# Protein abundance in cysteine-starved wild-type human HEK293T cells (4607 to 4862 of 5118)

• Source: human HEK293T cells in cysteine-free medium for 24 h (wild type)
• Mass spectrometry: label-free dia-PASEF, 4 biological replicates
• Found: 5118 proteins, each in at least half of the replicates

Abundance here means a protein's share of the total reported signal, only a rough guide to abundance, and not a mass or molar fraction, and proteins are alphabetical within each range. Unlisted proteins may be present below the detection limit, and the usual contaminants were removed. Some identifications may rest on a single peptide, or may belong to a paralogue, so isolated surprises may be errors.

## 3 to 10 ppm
ABCF3 (ATP-binding cassette sub-family F member 3) [Q9NUQ8]; ABL2 (Tyrosine-protein kinase ABL2) [P42684]; ACSF3 (Malonate--CoA ligase ACSF3, mitochondrial) [Q4G176]; ACSL1 (Long-chain-fatty-acid--CoA ligase 1) [P33121]; ACTR5 (Actin-related protein 5) [Q9H9F9]; ACY1 (Aminoacylase-1) [Q03154]; ADAM10 (Disintegrin and metalloproteinase domain-containing protein 10) [O14672]; ADAM17 (Disintegrin and metalloproteinase domain-containing protein 17) [P78536]; ALDH4A1 (Delta-1-pyrroline-5-carboxylate dehydrogenase, mitochondrial) [P30038]; ALKAL1 (ALK and LTK ligand 1) [Q6UXT8]; ANKRD10 (Ankyrin repeat domain-containing protein 10) [Q9NXR5]; ARRB1 (Beta-arrestin-1) [P49407]; ASCC3 (Activating signal cointegrator 1 complex subunit 3) [Q8N3C0]; ATAD2B (ATPase family AAA domain-containing protein 2B) [Q9ULI0]; ATG4C (Cysteine protease ATG4C) [Q96DT6]; ATP6V0A2 (V-type proton ATPase 116 kDa subunit a 2) [Q9Y487]; ATRN (Attractin) [O75882]; ATXN1L (Ataxin-1-like) [P0C7T5]; B4GALT1 (Beta-1,4-galactosyltransferase 1) [P15291]; BANP (Protein BANP) [Q8N9N5]; BDP1 (Transcription factor TFIIIB component B'' homolog) [A6H8Y1].
BET1L (BET1-like protein) [Q9NYM9]; BLOC1S6 (Biogenesis of lysosome-related organelles complex 1 subunit 6) [Q9UL45]; BLTP3B (Bridge-like lipid transfer protein family member 3B) [A0JNW5]; BPHL (Serine hydrolase BPHL) [Q86WA6]; C3orf38 (Uncharacterized protein C3orf38) [Q5JPI3]; CACNA2D1 (Voltage-dependent calcium channel subunit alpha-2/delta-1) [P54289]; CADM4 (Cell adhesion molecule 4) [Q8NFZ8]; CAP2 (Adenylyl cyclase-associated protein 2) [P40123]; CCDC51 (Mitochondrial potassium channel) [Q96ER9]; CCDC90B (Coiled-coil domain-containing protein 90B, mitochondrial) [Q9GZT6]; CEP135 (Centrosomal protein of 135 kDa) [Q66GS9]; CHD1L (Chromodomain-helicase-DNA-binding protein 1-like) [Q86WJ1]; CINP (Cyclin-dependent kinase 2-interacting protein) [Q9BW66]; COG8 (Conserved oligomeric Golgi complex subunit 8) [Q96MW5]; COPS9 (COP9 signalosome complex subunit 9) [Q8WXC6]; CUL4A (Cullin-4A) [Q13619]; CYB5R1 (NADH-cytochrome b5 reductase 1) [Q9UHQ9]; DCAF16 (DDB1- and CUL4-associated factor 16) [Q9NXF7]; DCUN1D1 (DCN1-like protein 1) [Q96GG9]; DEGS1 (Sphingolipid delta(4)-desaturase DES1) [O15121]; DENND10 (DENN domain-containing protein 10) [Q8TCE6].
DERA (Deoxyribose-phosphate aldolase) [Q9Y315]; DHRS7 (Dehydrogenase/reductase SDR family member 7) [Q9Y394]; DHX8 (ATP-dependent RNA helicase DHX8) [Q14562]; DIS3L2 (DIS3-like exonuclease 2) [Q8IYB7]; DPH1 (2-(3-amino-3-carboxypropyl)histidine synthase subunit 1) [Q9BZG8]; DPYSL4 (Dihydropyrimidinase-related protein 4) [O14531]; DSC2 (Desmocollin-2) [Q02487]; DTL (Denticleless protein homolog) [Q9NZJ0]; DUSP9 (Dual specificity protein phosphatase 9) [Q99956]; DYNC2I2 (Cytoplasmic dynein 2 intermediate chain 2) [Q96EX3]; EARS2 (Nondiscriminating glutamyl-tRNA synthetase EARS2, mitochondrial) [Q5JPH6]; EBF1 (Transcription factor COE1) [Q9UH73]; EEFSEC (Selenocysteine-specific elongation factor) [P57772]; EIF4E2 (Eukaryotic translation initiation factor 4E type 2) [O60573]; ELF1 (ETS-related transcription factor Elf-1) [P32519]; ELOF1 (Transcription elongation factor 1 homolog) [P60002]; ELP6 (Elongator complex protein 6) [Q0PNE2]; EML2 (Echinoderm microtubule-associated protein-like 2) [O95834]; EPB41L5 (Band 4.1-like protein 5) [Q9HCM4]; ESCO1 (N-acetyltransferase ESCO1) [Q5FWF5]; ESCO2 (N-acetyltransferase ESCO2) [Q56NI9].
EXD2 (Exonuclease 3'-5' domain-containing protein 2) [Q9NVH0]; EXO1 (Exonuclease 1) [Q9UQ84]; EXOC1 (Exocyst complex component 1) [Q9NV70]; EXOC2 (Exocyst complex component 2) [Q96KP1]; FAM120A (Constitutive coactivator of PPAR-gamma-like protein 1) [Q9NZB2]; FAM222B (Protein FAM222B) [Q8WU58]; FAM53C (Protein FAM53C) [Q9NYF3]; FAM91A1 (Protein FAM91A1) [Q658Y4]; FHIP2A (FHF complex subunit HOOK interacting protein 2A) [Q5W0V3]; FHOD1 (FH1/FH2 domain-containing protein 1) [Q9Y613]; FIBP (Acidic fibroblast growth factor intracellular-binding protein) [O43427]; FOXJ2 (Forkhead box protein J2) [Q9P0K8]; FTSJ1 (tRNA (cytidine(32)/guanosine(34)-2'-O)-methyltransferase) [Q9UET6]; GALNT7 (N-acetylgalactosaminyltransferase 7) [Q86SF2]; GFM2 (Ribosome-releasing factor 2, mitochondrial) [Q969S9]; GGT7 (Glutathione hydrolase 7) [Q9UJ14]; GKAP1 (G kinase-anchoring protein 1) [Q5VSY0]; GLDC (Glycine dehydrogenase (decarboxylating), mitochondrial) [P23378]; GLIPR2 (Golgi-associated plant pathogenesis-related protein 1) [Q9H4G4]; GLTP (Glycolipid transfer protein) [Q9NZD2]; GMEB2 (Glucocorticoid modulatory element-binding protein 2) [Q9UKD1].
GNG7 (Guanine nucleotide-binding protein G(I)/G(S)/G(O) subunit gamma-7) [O60262]; GOLGA7 (Golgin subfamily A member 7) [Q7Z5G4]; GOLT1B (Vesicle transport protein GOT1B) [Q9Y3E0]; GPN3 (GPN-loop GTPase 3) [Q9UHW5]; GYG2 (Glycogenin-2) [O15488]; HARS2 (Histidine--tRNA ligase, mitochondrial) [P49590]; HEATR6 (HEAT repeat-containing protein 6) [Q6AI08]; HERC4 (Probable E3 ubiquitin-protein ligase HERC4) [Q5GLZ8]; HOXA11 (Homeobox protein Hox-A11) [P31270]; HPCAL4 (Hippocalcin-like protein 4) [Q9UM19]; HUS1 (Checkpoint protein HUS1) [O60921]; IAH1 (Isoamyl acetate-hydrolyzing esterase 1 homolog) [Q2TAA2]; ILK (Scaffold protein ILK) [Q13418]; INPPL1 (Phosphatidylinositol 3,4,5-trisphosphate 5-phosphatase 2) [O15357]; ITGA4 (Integrin alpha-4) [P13612]; KCTD3 (BTB/POZ domain-containing protein KCTD3) [Q9Y597]; KIF3A (Kinesin-like protein KIF3A) [Q9Y496]; KIN (DNA/RNA-binding protein KIN17) [O60870]; KLF13 (Krueppel-like factor 13) [Q9Y2Y9]; KLHL9 (Kelch-like protein 9) [Q9P2J3]; KRTCAP2 (Dolichyl-diphosphooligosaccharide--protein glycosyltransferase subunit KCP2) [Q8N6L1].
LAGE3 (EKC/KEOPS complex subunit LAGE3) [Q14657]; LAMB2 (Laminin subunit beta-2) [P55268]; LDLR (Low-density lipoprotein receptor) [P01130]; LRATD2 (Protein LRATD2) [Q96KN1]; LRRC58 (Leucine-rich repeat-containing protein 58) [Q96CX6]; LYRM2 (LYR motif-containing protein 2) [Q9NU23]; MAFB (Transcription factor MafB) [Q9Y5Q3]; MAP4K4 (Mitogen-activated protein kinase kinase kinase kinase 4) [O95819]; MCCC1 (Methylcrotonoyl-CoA carboxylase subunit alpha, mitochondrial) [Q96RQ3]; MCL1 (Induced myeloid leukemia cell differentiation protein Mcl-1) [Q07820]; MEAK7 (MTOR-associated protein MEAK7) [Q6P9B6]; MEMO1 (Protein MEMO1) [Q9Y316]; MIDEAS (Mitotic deacetylase-associated SANT domain protein) [Q6PJG2]; MMP24OS (Protein MMP24OS) [A0A0U1RRL7]; MNT (Max-binding protein MNT) [Q99583]; MOV10 (Helicase MOV-10) [Q9HCE1]; MOXD1 (DBH-like monooxygenase protein 1) [Q6UVY6]; MPG (DNA-3-methyladenine glycosylase) [P29372]; MRPL15 (Large ribosomal subunit protein uL15m) [Q9P015]; MRPL20 (Large ribosomal subunit protein bL20m) [Q9BYC9]; MRPL22 (Large ribosomal subunit protein uL22m) [Q9NWU5].
MRPL51 (Large ribosomal subunit protein mL51) [Q4U2R6]; MRPS15 (Small ribosomal subunit protein uS15m) [P82914]; MRPS30 (Large ribosomal subunit protein mL65) [Q9NP92]; MSRA (Mitochondrial peptide methionine sulfoxide reductase) [Q9UJ68]; MTERF4 (Transcription termination factor 4, mitochondrial) [Q7Z6M4]; MTHFS (5-formyltetrahydrofolate cyclo-ligase) [P49914]; MYO1D (Unconventional myosin-Id) [O94832]; NCOA1 (Nuclear receptor coactivator 1) [Q15788]; NCOA3 (Nuclear receptor coactivator 3) [Q9Y6Q9]; NECTIN1 (Nectin-1) [Q15223]; NEDD1 (Protein NEDD1) [Q8NHV4]; NEURL4 (Neuralized-like protein 4) [Q96JN8]; NGDN (Neuroguidin) [Q8NEJ9]; NISCH (Nischarin) [Q9Y2I1]; NME4 (Nucleoside diphosphate kinase, mitochondrial) [O00746]; NME6 (Nucleoside diphosphate kinase 6) [O75414]; NME7 (Nucleoside diphosphate kinase homolog 7) [Q9Y5B8]; NSMCE3 (Non-structural maintenance of chromosomes element 3 homolog) [Q96MG7]; NUB1 (NEDD8 ultimate buster 1) [Q9Y5A7]; NUDT16 (U8 snoRNA-decapping enzyme) [Q96DE0]; NUF2 (Kinetochore protein Nuf2) [Q9BZD4].
OBSL1 (Obscurin-like protein 1) [O75147]; OGFOD3 (2-oxoglutarate and iron-dependent oxygenase domain-containing protein 3) [Q6PK18]; ORC4 (Origin recognition complex subunit 4) [O43929]; OTUD7B (OTU domain-containing protein 7B) [Q6GQQ9]; PALD1 (Paladin) [Q9ULE6]; PAXBP1 (PAX3- and PAX7-binding protein 1) [Q9Y5B6]; PCIF1 (mRNA (2'-O-methyladenosine-N(6)-)-methyltransferase) [Q9H4Z3]; PHYHD1 (Phytanoyl-CoA dioxygenase domain-containing protein 1) [Q5SRE7]; PIAS1 (E3 SUMO-protein ligase PIAS1) [O75925]; PIP4P1 (Type 1 phosphatidylinositol 4,5-bisphosphate 4-phosphatase) [Q86T03]; PLEKHG3 (Pleckstrin homology domain-containing family G member 3) [A1L390]; PNMA8A (Paraneoplastic antigen-like protein 8A) [Q86V59]; POFUT2 (GDP-fucose protein O-fucosyltransferase 2) [Q9Y2G5]; POGLUT1 (Protein O-glucosyltransferase 1) [Q8NBL1]; POLB (DNA polymerase beta) [P06746]; POP5 (Ribonuclease P/MRP protein subunit POP5) [Q969H6]; PPP2R5C (Serine/threonine-protein phosphatase 2A 56 kDa regulatory subunit gamma isoform) [Q13362]; PRKACB (cAMP-dependent protein kinase catalytic subunit beta) [P22694]; PRKCI (Protein kinase C iota type) [P41743]; PRSS33 (Serine protease 33) [Q8NF86]; PSME4 (Proteasome activator complex subunit 4) [Q14997].
PTS (6-pyruvoyl tetrahydrobiopterin synthase) [Q03393]; QRSL1 (Glutamyl-tRNA(Gln) amidotransferase subunit A, mitochondrial) [Q9H0R6]; RAB3D (Ras-related protein Rab-3D) [O95716]; RADX (RPA-related protein RADX) [Q6NSI4]; RANBP10 (Ran-binding protein 10) [Q6VN20]; RBMX2 (RNA-binding motif protein, X-linked 2) [Q9Y388]; RDH13 (Retinol dehydrogenase 13) [Q8NBN7]; RDH14 (Retinol dehydrogenase 14) [Q9HBH5]; REEP6 (Receptor expression-enhancing protein 6) [Q96HR9]; REST (RE1-silencing transcription factor) [Q13127]; RFT1 (Man(5)GlcNAc(2)-PP-dolichol translocation protein RFT1) [Q96AA3]; RFX1 (MHC class II regulatory factor RFX1) [P22670]; RFX5 (DNA-binding protein RFX5) [P48382]; RINT1 (RAD50-interacting protein 1) [Q6NUQ1]; RNF115 (E3 ubiquitin-protein ligase RNF115) [Q9Y4L5]; RNF34 (E3 ubiquitin-protein ligase RNF34) [Q969K3]; ROBO1 (Roundabout homolog 1) [Q9Y6N7]; RPAP1 (RNA polymerase II-associated protein 1) [Q9BWH6]; RPAP2 (Putative RNA polymerase II subunit B1 CTD phosphatase RPAP2) [Q8IXW5]; RPTOR (Regulatory-associated protein of mTOR) [Q8N122]; SALL1 (Sal-like protein 1) [Q9NSC2].
SELENBP1 (Methanethiol oxidase) [Q13228]; SELENOH (Selenoprotein H) [Q8IZQ5]; SENP3 (Sentrin-specific protease 3) [Q9H4L4]; SEPHS2 (Selenide, water dikinase 2) [Q99611]; SEPTIN10 (Septin-10) [Q9P0V9]; SEZ6L2 (Seizure 6-like protein 2) [Q6UXD5]; SHOC2 (Leucine-rich repeat protein SHOC-2) [Q9UQ13]; SKA1 (SKA complex subunit 1) [Q96BD8]; SLC12A4 (Solute carrier family 12 member 4) [Q9UP95]; SLC18B1 (MFS-type transporter SLC18B1) [Q6NT16]; SLC20A1 (Sodium-dependent phosphate transporter 1) [Q8WUM9]; SLC25A1 (Tricarboxylate transport protein, mitochondrial) [P53007]; SLC25A13 (Electrogenic aspartate/glutamate antiporter SLC25A13, mitochondrial) [Q9UJS0]; SLC35B2 (Adenosine 3'-phospho 5'-phosphosulfate transporter 1) [Q8TB61]; SLC38A10 (Solute carrier family 38 member 10) [Q9HBR0]; SLC4A7 (Sodium bicarbonate cotransporter 3) [Q9Y6M7]; SLC9A6 (Sodium/hydrogen exchanger 6) [Q92581]; SMARCD1/SMARCD3 (SWI/SNF-related matrix-associated actin-dependent regulator of chromatin subfamily D member 1) [Q96GM5]; SMC6 (Structural maintenance of chromosomes protein 6) [Q96SB8]; SMOC1 (SPARC-related modular calcium-binding protein 1) [Q9H4F8]; SRPRA (Signal recognition particle receptor subunit alpha) [P08240].
STAU2 (Double-stranded RNA-binding protein Staufen homolog 2) [Q9NUL3]; STK11IP (Serine/threonine-protein kinase 11-interacting protein) [Q8N1F8]; STX5 (Syntaxin-5) [Q13190]; STXBP1 (Syntaxin-binding protein 1) [P61764]; SWSAP1 (ATPase SWSAP1) [Q6NVH7]; TAF3 (Transcription initiation factor TFIID subunit 3) [Q5VWG9]; TAF6 (Transcription initiation factor TFIID subunit 6) [P49848]; TBK1 (Serine/threonine-protein kinase TBK1) [Q9UHD2]; TBPL1 (TATA box-binding protein-like 1) [P62380]; THEM4 (Acyl-coenzyme A thioesterase THEM4) [Q5T1C6]; TIMP1 (Metalloproteinase inhibitor 1) [P01033]; TMEM11 (Transmembrane protein 11, mitochondrial) [P17152]; TMEM165 (Putative divalent cation/proton antiporter TMEM165) [Q9HC07]; TMEM205 (Transmembrane protein 205) [Q6UW68]; TMTC3 (Protein O-mannosyl-transferase TMTC3) [Q6ZXV5]; TMUB1 (Transmembrane and ubiquitin-like domain-containing protein 1) [Q9BVT8]; TMX2 (Thioredoxin-related transmembrane protein 2) [Q9Y320]; TNFRSF10B (Tumor necrosis factor receptor superfamily member 10B) [O14763]; TP53RK (EKC/KEOPS complex subunit TP53RK) [Q96S44]; TRAF3IP1 (TRAF3-interacting protein 1) [Q8TDR0]; TRAPPC13 (Trafficking protein particle complex subunit 13) [A5PLN9].
TRIM27 (Zinc finger protein RFP) [P14373]; TRIP4 (Activating signal cointegrator 1) [Q15650]; TTC38 (Tetratricopeptide repeat protein 38) [Q5R3I4]; TTF1 (Transcription termination factor 1) [Q15361]; TTF2 (Transcription termination factor 2) [Q9UNY4]; TTI1 (TELO2-interacting protein 1 homolog) [O43156]; TTL (Tubulin--tyrosine ligase) [Q8NG68]; UBALD1 (UBA-like domain-containing protein 1) [Q8TB05]; UBALD2 (UBA-like domain-containing protein 2) [Q8IYN6]; UGGT2 (UDP-glucose:glycoprotein glucosyltransferase 2) [Q9NYU1]; UQCC1 (Ubiquinol-cytochrome c reductase complex assembly factor 1) [Q9NVA1]; URB1 (Nucleolar pre-ribosomal-associated protein 1) [O60287]; VPS11 (Vacuolar protein sorting-associated protein 11 homolog) [Q9H270]; VPS37B (Vacuolar protein sorting-associated protein 37B) [Q9H9H4]; VPS51 (Vacuolar protein sorting-associated protein 51 homolog) [Q9UID3]; WNK3 (Serine/threonine-protein kinase WNK3) [Q9BYP7]; XYLB (Xylulose kinase) [O75191]; YIPF3 (Protein YIPF3) [Q9GZM5]; ZCCHC3 (Zinc finger CCHC domain-containing protein 3) [Q9NUD5]; ZNF460 (Zinc finger protein 460) [Q14592]; ZNF496 (Zinc finger protein 496) [Q96IT1].
ZNF524 (Zinc finger protein 524) [Q96C55]; ZNF740 (Zinc finger protein 740) [Q8NDX6]; ZNF8 (Zinc finger protein 8) [P17098]; ZNHIT1 (Zinc finger HIT domain-containing protein 1) [O43257].